PICALM – Phosphatidylinositol binding clathrin assembly protein, Bos taurus

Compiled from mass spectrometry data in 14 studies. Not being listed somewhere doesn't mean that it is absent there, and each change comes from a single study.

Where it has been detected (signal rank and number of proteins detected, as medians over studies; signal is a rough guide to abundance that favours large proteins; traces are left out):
  kidney | rank 520 of 5200 (1 study)
  myoblasts | rank 790 of 4800 (1 study)
  granulosa cells | rank 870 of 4100 (1 study)
  milk somatic cells | rank 630 of 1500 (1 study)
  MDBK cells | rank 1100 of 3100 (1 study)
  MDBK cells (Bos taurus with Caprine alphaherpesvirus 1) | rank 1100 of 3100 (1 study)
  submandibular gland | rank 1100 of 3100 (1 study)
  peripheral blood lymphocytes | rank 960 of 1900 (1 study)
  blastocyst | rank 1100 of 2200 (2 studies, 810 to 1300)
  arcuate nucleus | rank 1600 of 4300 (1 study)
  testis | rank 1800 of 4400 (1 study)
  rumen epithelium | rank 1600 of 3000 (1 study)
  anterior pituitary | rank 2300 of 3800 (1 study)

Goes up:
  blastocyst vs 8-12 cell stage [pools of 4 in vivo-developed embryos from Holstein donor cows]: 4.3x (n=4)